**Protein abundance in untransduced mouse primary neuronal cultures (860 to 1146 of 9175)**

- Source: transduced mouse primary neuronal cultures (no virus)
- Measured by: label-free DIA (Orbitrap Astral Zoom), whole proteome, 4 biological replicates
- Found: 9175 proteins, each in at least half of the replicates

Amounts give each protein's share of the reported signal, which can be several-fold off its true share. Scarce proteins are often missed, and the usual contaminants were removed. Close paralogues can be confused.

| Gene name | Description | Share (%) |
| --- | --- | --- |
| Slc8a1 | Sodium/calcium exchanger 1 | 0.022 |
| Eif4g3 | Eukaryotic translation initiation factor 4 gamma 3 | 0.022 |
| Bzw2 |  | 0.022 |
| Auh | Methylglutaconyl-CoA hydratase, mitochondrial | 0.022 |
| Pygb | Glycogen phosphorylase, brain form | 0.022 |
| Capn5 | Calpain-5 | 0.022 |
| Stx12 | Syntaxin-12 | 0.022 |
| Sptbn2 |  | 0.022 |
| Klc2 | Kinesin light chain 2 | 0.022 |
| P4hb | Protein disulfide-isomerase | 0.022 |
| Gnaz | Guanine nucleotide-binding protein G(z) subunit alpha | 0.022 |
| Gstk1 | Glutathione S-transferase kappa 1 | 0.022 |
| Septin11 | Septin-11 | 0.022 |
| Rdh11 | Retinol dehydrogenase 11 | 0.022 |
| Prkcsh | Glucosidase 2 subunit beta | 0.022 |
| Atp6ap1 | V-type proton ATPase subunit S1 | 0.022 |
| Akr7a2 | Aflatoxin B1 aldehyde reductase member 2 | 0.022 |
| Ptpdc1 | Protein tyrosine phosphatase domain-containing protein 1 | 0.022 |
| Lap3 | Cytosol aminopeptidase | 0.022 |
| Gad2 | Glutamate decarboxylase 2 | 0.022 |
| Lama1 | Laminin subunit alpha-1 | 0.022 |
| Psmb3 | Proteasome subunit beta type-3 | 0.022 |
| Cers1 | Ceramide synthase 1 | 0.022 |
| H1-2 | Histone H1.2 | 0.022 |
| Pcbp1 | Poly(rC)-binding protein 1 | 0.021 |
| Rab11b | Ras-related protein Rab-11B | 0.021 |
| Nsdhl | Sterol-4-alpha-carboxylate 3-dehydrogenase, decarboxylating | 0.021 |
| Ak1 | Adenylate kinase isoenzyme 1 | 0.021 |
| Camk4 | Calcium/calmodulin-dependent protein kinase type IV | 0.021 |
| Eif4e | Eukaryotic translation initiation factor 4E | 0.021 |
| Csde1 | Cold shock domain-containing protein E1 | 0.021 |
| Hnrnpf | Heterogeneous nuclear ribonucleoprotein F | 0.021 |
| Usp32 | Ubiquitin carboxyl-terminal hydrolase 32 | 0.021 |
| Ptprf | Receptor-type tyrosine-protein phosphatase F | 0.021 |
| Lamb1 | Laminin subunit beta-1 | 0.021 |
| Caskin1 | Caskin-1 | 0.021 |
| Clasp2 | CLIP-associating protein 2 | 0.021 |
| Prpf19 | Pre-mRNA-processing factor 19 | 0.021 |
| Ppp2r5e | Serine/threonine-protein phosphatase 2A 56 kDa regulatory subunit epsilon isoform | 0.021 |
| Kif1b | Kinesin-like protein KIF1B | 0.021 |
| Macf1 |  | 0.021 |
| Vsnl1 | Visinin-like protein 1 | 0.021 |
| Naxe | NAD(P)H-hydrate epimerase | 0.021 |
| Tpr | Nucleoprotein TPR | 0.021 |
| Arhgap1 | Rho GTPase-activating protein 1 | 0.021 |
| Asl | Argininosuccinate lyase | 0.021 |
| Cd81 | CD81 antigen | 0.021 |
| Cisd1 | CDGSH iron-sulfur domain-containing protein 1 | 0.021 |
| Reep1 | Receptor expression-enhancing protein 1 | 0.021 |
| Snrpe | Small nuclear ribonucleoprotein E | 0.021 |
| Rab18 | Ras-related protein Rab-18 | 0.021 |
| Pcyox1 | Prenylcysteine oxidase 1 | 0.021 |
| Plcb1 | 1-phosphatidylinositol 4,5-bisphosphate phosphodiesterase beta-1 | 0.021 |
| Ckap5 | Cytoskeleton-associated protein 5 | 0.021 |
| Map4 | Microtubule-associated protein 4 | 0.021 |
| Nova2 | RNA-binding protein Nova-2 | 0.021 |
| Arx | Homeobox protein ARX | 0.021 |
| Plcb4 |  | 0.021 |
| Dazap1 | DAZ-associated protein 1 | 0.021 |
| Nudt21 | Cleavage and polyadenylation specificity factor subunit 5 | 0.021 |
| Ddx17 | Probable ATP-dependent RNA helicase DDX17 | 0.021 |
| Uck1 | Uridine-cytidine kinase 1 | 0.021 |
| Chmp3 | Charged multivesicular body protein 3 | 0.021 |
| Apoo | MICOS complex subunit Mic26 | 0.021 |
| Erp44 | Endoplasmic reticulum resident protein 44 | 0.02 |
| Ptpro | Receptor-type tyrosine-protein phosphatase O | 0.02 |
| Septin6 | Septin-6 | 0.02 |
| Relch | RAB11-binding protein RELCH | 0.02 |
| Cmas | N-acylneuraminate cytidylyltransferase | 0.02 |
| Smg7 | Nonsense-mediated mRNA decay factor SMG7 | 0.02 |
| Sars1 | Serine--tRNA ligase, cytoplasmic | 0.02 |
| Vamp2 | Vesicle-associated membrane protein 2 | 0.02 |
| Khdrbs2 | KH domain-containing, RNA-binding, signal transduction-associated protein 2 | 0.02 |
| Vti1b | Vesicle transport through interaction with t-SNAREs homolog 1B | 0.02 |
| Impact | Protein IMPACT | 0.02 |
| Tmco1 | Calcium load-activated calcium channel | 0.02 |
| Ptpn9 | Tyrosine-protein phosphatase non-receptor type 9 | 0.02 |
| Abi2 | Abl interactor 2 | 0.02 |
| Hdgfl3 | Hepatoma-derived growth factor-related protein 3 | 0.02 |
| Sdhb | Succinate dehydrogenase [ubiquinone] iron-sulfur subunit, mitochondrial | 0.02 |
| Ccdc88a | Girdin | 0.02 |
| Ykt6 | Synaptobrevin homolog YKT6 | 0.02 |
| Opa1 | Dynamin-like GTPase OPA1, mitochondrial | 0.02 |
| Gnai2 | Guanine nucleotide-binding protein G(i) subunit alpha-2 | 0.02 |
| Shtn1 | Shootin-1 | 0.02 |
| Snrpd3 | Small nuclear ribonucleoprotein Sm D3 | 0.02 |
| Akap8l | A-kinase anchor protein 8-like | 0.02 |
| Cacybp | Calcyclin-binding protein | 0.02 |
| Ndrg4 | Protein NDRG4 | 0.02 |
| Gps1 | COP9 signalosome complex subunit 1 | 0.02 |
| App | Amyloid-beta precursor protein | 0.02 |
| Rbm14 | RNA-binding protein 14 | 0.02 |
| Prmt1 | Protein arginine N-methyltransferase 1 | 0.02 |
| Myo9a | Unconventional myosin-IXa | 0.02 |
| Rac3 | Ras-related C3 botulinum toxin substrate 3 | 0.02 |
| Wdr47 | WD repeat-containing protein 47 | 0.02 |
| Lnpk | Endoplasmic reticulum junction formation protein lunapark | 0.02 |
| Slc38a3 | Sodium-coupled neutral amino acid transporter 3 | 0.02 |
| Prpf38a | Pre-mRNA-splicing factor 38A | 0.02 |
| Trmt6 | tRNA (adenine(58)-N(1))-methyltransferase non-catalytic subunit TRM6 | 0.02 |
| Nomo1 | BOS complex subunit NOMO1 | 0.02 |
| Eif4a3 | Eukaryotic initiation factor 4A-III | 0.02 |
| Tango2 | Transport and Golgi organization 2 homolog | 0.02 |
| Pdxk | Pyridoxal kinase | 0.02 |
| Elp3 | Elongator complex protein 3 | 0.02 |
| Ptbp2 | Polypyrimidine tract-binding protein 2 | 0.019 |
| Khdrbs3 | KH domain-containing, RNA-binding, signal transduction-associated protein 3 | 0.019 |
| Ogdh | 2-oxoglutarate dehydrogenase complex component E1 | 0.019 |
| Gphn | Gephyrin | 0.019 |
| Tmem192 | Transmembrane protein 192 | 0.019 |
| Atg9a | Autophagy-related protein 9A | 0.019 |
| Rab3b | Ras-related protein Rab-3B | 0.019 |
| Mapk8 | Mitogen-activated protein kinase 8 | 0.019 |
| Rprd2 | Regulation of nuclear pre-mRNA domain-containing protein 2 | 0.019 |
| Prr36 |  | 0.019 |
| Gria1 | Glutamate receptor 1 | 0.019 |
| Aldh18a1 | Delta-1-pyrroline-5-carboxylate synthase | 0.019 |
| Stx3 | Syntaxin-3 | 0.019 |
| Ap3d1 | AP-3 complex subunit delta-1 | 0.019 |
| Rps6ka5 | Ribosomal protein S6 kinase alpha-5 | 0.019 |
| Atp8a1 | Phospholipid-transporting ATPase IA | 0.019 |
| Mtcl3 | Microtubule cross-linking factor 3 | 0.019 |
| Klhdc10 | Kelch domain-containing protein 10 | 0.019 |
| Pcyt2 | Ethanolamine-phosphate cytidylyltransferase | 0.019 |
| Mtx1 | Metaxin-1 | 0.019 |
| Oga | Protein O-GlcNAcase | 0.019 |
| Tmed7 |  | 0.019 |
| Agpat3 | 1-acyl-sn-glycerol-3-phosphate acyltransferase gamma | 0.019 |
| Hnrnpdl | Heterogeneous nuclear ribonucleoprotein D-like | 0.019 |
| Golga1 | Golgin subfamily A member 1 | 0.019 |
| Jak1 | Tyrosine-protein kinase JAK1 | 0.019 |
| Pfkp | ATP-dependent 6-phosphofructokinase, platelet type | 0.019 |
| Bpnt2 | Golgi-resident adenosine 3',5'-bisphosphate 3'-phosphatase | 0.019 |
| Rab5a | Ras-related protein Rab-5A | 0.019 |
| Cadm3 | Cell adhesion molecule 3 | 0.019 |
| Ppp2r2a | Serine/threonine-protein phosphatase 2A 55 kDa regulatory subunit B alpha isoform | 0.019 |
| Srsf5 | Serine/arginine-rich splicing factor 5 | 0.019 |
| Cul1 | Cullin-1 | 0.019 |
| Actr10 | Actin-related protein 10 | 0.019 |
| Pdhx | Pyruvate dehydrogenase protein X component, mitochondrial | 0.019 |
| Hars1 | Histidine--tRNA ligase, cytoplasmic | 0.019 |
| Farsa | Phenylalanine--tRNA ligase alpha subunit | 0.019 |
| Hspe1 | 10 kDa heat shock protein, mitochondrial | 0.019 |
| Poldip2 | Polymerase delta-interacting protein 2 | 0.019 |
| Diras2 | GTP-binding protein Di-Ras2 | 0.019 |
| Aars2 | Alanine--tRNA ligase, mitochondrial | 0.019 |
| Tagln3 | Transgelin-3 | 0.019 |
| Mtch1 | Mitochondrial carrier homolog 1 | 0.019 |
| Mtnd5 | NADH-ubiquinone oxidoreductase chain 5 | 0.018 |
| Picalm | Phosphatidylinositol-binding clathrin assembly protein | 0.018 |
| Cab39 | Calcium-binding protein 39 | 0.018 |
| Get3 | ATPase GET3 | 0.018 |
| Chmp1b2 | Charged multivesicular body protein 1B2 | 0.018 |
| Top2b | DNA topoisomerase 2-beta | 0.018 |
| Stoml2 | Stomatin-like protein 2, mitochondrial | 0.018 |
| Hectd1 | E3 ubiquitin-protein ligase HECTD1 | 0.018 |
| Hmox2 | Heme oxygenase 2 | 0.018 |
| Agk | Acylglycerol kinase, mitochondrial | 0.018 |
| Rogdi | Protein rogdi homolog | 0.018 |
| Pgap1 | GPI inositol-deacylase | 0.018 |
| Arhgap35 | Rho GTPase-activating protein 35 | 0.018 |
| Kif21b | Kinesin-like protein KIF21B | 0.018 |
| Vma21 | Vacuolar ATPase assembly integral membrane protein Vma21 | 0.018 |
| Sar1b | Small COPII coat GTPase SAR1B | 0.018 |
| Ndrg3 | Protein NDRG3 | 0.018 |
| Arl1 | ADP-ribosylation factor-like protein 1 | 0.018 |
| Bcat1 | Branched-chain-amino-acid aminotransferase, cytosolic | 0.018 |
| Cenpv | Centromere protein V | 0.018 |
| Snap25 | Synaptosomal-associated protein 25 | 0.018 |
| C1qtnf4 | Complement C1q tumor necrosis factor-related protein 4 | 0.018 |
| Ddx21 | Nucleolar RNA helicase 2 | 0.018 |
| Pgrmc1 | Membrane-associated progesterone receptor component 1 | 0.018 |
| Eprs1 | Bifunctional glutamate/proline--tRNA ligase | 0.018 |
| Bcap31 | B-cell receptor-associated protein 31 | 0.018 |
| Ptk2b | Protein-tyrosine kinase 2-beta | 0.018 |
| Aimp2 | Aminoacyl tRNA synthase complex-interacting multifunctional protein 2 | 0.018 |
| Adam23 | Disintegrin and metalloproteinase domain-containing protein 23 | 0.018 |
| Cops3 | COP9 signalosome complex subunit 3 | 0.018 |
| Mtx2 | Metaxin-2 | 0.018 |
| Sh3glb1 | Endophilin-B1 | 0.018 |
| Cttn | Src substrate cortactin | 0.018 |
| Sh3glb2 | Endophilin-B2 | 0.018 |
| Mt-Cyb | Cytochrome b | 0.018 |
| Dync2h1 | Cytoplasmic dynein 2 heavy chain 1 | 0.018 |
| Eif3i | Eukaryotic translation initiation factor 3 subunit I | 0.017 |
| Nudt3 | Diphosphoinositol polyphosphate phosphohydrolase 1 | 0.017 |
| Brox | BRO1 domain-containing protein BROX | 0.017 |
| Ap1g1 | AP-1 complex subunit gamma-1 | 0.017 |
| Jph1 | Junctophilin-1 | 0.017 |
| Srgap2 | SLIT-ROBO Rho GTPase-activating protein 2 | 0.017 |
| Atp13a2 | Polyamine-transporting ATPase 13A2 | 0.017 |
| Eif2s3x | Eukaryotic translation initiation factor 2 subunit 3, X-linked | 0.017 |
| Ppp6r1 | Serine/threonine-protein phosphatase 6 regulatory subunit 1 | 0.017 |
| Phpt1 | 14 kDa phosphohistidine phosphatase | 0.017 |
| Ddx1 | ATP-dependent RNA helicase DDX1 | 0.017 |
| Atrx | Transcriptional regulator ATRX | 0.017 |
| Gmfb | Glia maturation factor beta | 0.017 |
| Gria2 | Glutamate receptor 2 | 0.017 |
| Blmh | Bleomycin hydrolase | 0.017 |
| Brd4 | Bromodomain-containing protein 4 | 0.017 |
| Ppme1 | Protein phosphatase methylesterase 1 | 0.017 |
| RTRAF | RNA transcription, translation and transport factor protein | 0.017 |
| Hprt1 | Hypoxanthine-guanine phosphoribosyltransferase | 0.017 |
| Vps11 | Vacuolar protein sorting-associated protein 11 homolog | 0.017 |
| Niban2 | Protein Niban 2 | 0.017 |
| Prkar2a | cAMP-dependent protein kinase type II-alpha regulatory subunit | 0.017 |
| Rnf40 | E3 ubiquitin-protein ligase BRE1B | 0.017 |
| Cox5a | Cytochrome c oxidase subunit 5A, mitochondrial | 0.017 |
| Mvd | Diphosphomevalonate decarboxylase | 0.017 |
| Khsrp | Far upstream element-binding protein 2 | 0.017 |
| Senp3 | Sentrin-specific protease 3 | 0.017 |
| Acsl4 | Long-chain-fatty-acid--CoA ligase 4 | 0.017 |
| Spcs3 | Signal peptidase complex subunit 3 | 0.017 |
| Plppr4 | Phospholipid phosphatase-related protein type 4 | 0.017 |
| Ctnnd2 | Catenin delta-2 | 0.017 |
| Ndufb11 | NADH dehydrogenase [ubiquinone] 1 beta subcomplex subunit 11, mitochondrial | 0.017 |
| Acadsb | Short/branched chain specific acyl-CoA dehydrogenase, mitochondrial | 0.017 |
| Rasgrf1 | Ras-specific guanine nucleotide-releasing factor 1 | 0.017 |
| Fis1 | Mitochondrial fission 1 protein | 0.017 |
| Cacfd1 | Calcium channel flower homolog | 0.017 |
| Gtf3c3 |  | 0.017 |
| Erp29 | Endoplasmic reticulum resident protein 29 | 0.017 |
| Tspan3 | Tetraspanin-3 | 0.017 |
| Ipo7 | Importin-7 | 0.017 |
| Bsn | Protein bassoon | 0.016 |
| Pmpca | Mitochondrial-processing peptidase subunit alpha | 0.016 |
| Prrt1 | Proline-rich transmembrane protein 1 | 0.016 |
| Gga1 | ADP-ribosylation factor-binding protein GGA1 | 0.016 |
| Mrps7 | Small ribosomal subunit protein uS7m | 0.016 |
| Hnrnph3 |  | 0.016 |
| Armc6 | Armadillo repeat-containing protein 6 | 0.016 |
| Rras2 | Ras-related protein R-Ras2 | 0.016 |
| Trnt1 | CCA tRNA nucleotidyltransferase 1, mitochondrial | 0.016 |
| Hnrnpll | Heterogeneous nuclear ribonucleoprotein L-like | 0.016 |
| St13 | Hsc70-interacting protein | 0.016 |
| Ppp1cc | Serine/threonine-protein phosphatase PP1-gamma catalytic subunit | 0.016 |
| Eif4g1 | Eukaryotic translation initiation factor 4 gamma 1 | 0.016 |
| Hecw1 | E3 ubiquitin-protein ligase HECW1 | 0.016 |
| Dnm3 | Dynamin-3 | 0.016 |
| Tacc2 | Transforming acidic coiled-coil-containing protein 2 | 0.016 |
| Copa | Coatomer subunit alpha | 0.016 |
| Pycr3 | Pyrroline-5-carboxylate reductase 3 | 0.016 |
| Idh2 | Isocitrate dehydrogenase [NADP], mitochondrial | 0.016 |
| Glrx3 | Glutaredoxin-3 | 0.016 |
| Nectin2 | Nectin-2 | 0.016 |
| Ap1b1 | AP-1 complex subunit beta-1 | 0.016 |
| Vta1 | Vacuolar protein sorting-associated protein VTA1 homolog | 0.016 |
| Syngr1 | Synaptogyrin-1 | 0.016 |
| Ferry3 | FERRY endosomal RAB5 effector complex subunit 3 | 0.016 |
| Gprin1 | G protein-regulated inducer of neurite outgrowth 1 | 0.016 |
| Hgs | Hepatocyte growth factor-regulated tyrosine kinase substrate | 0.016 |
| Vars1 | Valine--tRNA ligase | 0.016 |
| Trappc12 | Trafficking protein particle complex subunit 12 | 0.016 |
| Farp1 | FERM, ARHGEF and pleckstrin domain-containing protein 1 | 0.016 |
| Ncan | Neurocan core protein | 0.016 |
| Rnf20 | E3 ubiquitin-protein ligase BRE1A | 0.016 |
| Tbc1d24 | TBC1 domain family member 24 | 0.016 |
| Tmem254 | Transmembrane protein 254 | 0.016 |
| Kif5b | Kinesin-1 heavy chain | 0.016 |
| Ipo4 | Importin-4 | 0.016 |
| Farsb | Phenylalanine--tRNA ligase beta subunit | 0.016 |
| Xpo1 | Exportin-1 | 0.016 |
| Clip1 | CAP-Gly domain-containing linker protein 1 | 0.016 |
| Aldh2 | Aldehyde dehydrogenase, mitochondrial | 0.016 |
| Mars1 | Methionine--tRNA ligase, cytoplasmic | 0.016 |
| Ctnna1 | Catenin alpha-1 | 0.016 |
| Khdc4 | KH homology domain-containing protein 4 | 0.016 |
| Slc2a3 | Solute carrier family 2, facilitated glucose transporter member 3 | 0.016 |
| Epm2aip1 | EPM2A-interacting protein 1 | 0.016 |
| Timm50 | Mitochondrial import inner membrane translocase subunit TIM50 | 0.016 |
| Hnrnph2 | Heterogeneous nuclear ribonucleoprotein H2 | 0.016 |
| Prdx4 | Peroxiredoxin-4 | 0.016 |
| Atl1 | Atlastin-1 | 0.016 |
| Agap3 | Arf-GAP with GTPase, ANK repeat and PH domain-containing protein 3 | 0.016 |
| Mff | Mitochondrial fission factor | 0.016 |
| Coro1b | Coronin-1B | 0.016 |
| Hspa4l | Heat shock 70 kDa protein 4L | 0.016 |
| Eftud2 | 116 kDa U5 small nuclear ribonucleoprotein component | 0.016 |
| Eif3c | Eukaryotic translation initiation factor 3 subunit C | 0.016 |
| Etfa | Electron transfer flavoprotein subunit alpha, mitochondrial | 0.016 |
| Mpdu1 | Mannose-P-dolichol utilization defect 1 protein | 0.016 |
| Sh3gl1 | Endophilin-A2 | 0.016 |
| Pura | Transcriptional activator protein Pur-alpha | 0.016 |
| Acp1 | Low molecular weight phosphotyrosine protein phosphatase | 0.016 |
| Prpf8 | Pre-mRNA-processing-splicing factor 8 | 0.016 |
| Braf | Serine/threonine-protein kinase B-raf | 0.016 |
| Robo2 | Roundabout homolog 2 | 0.016 |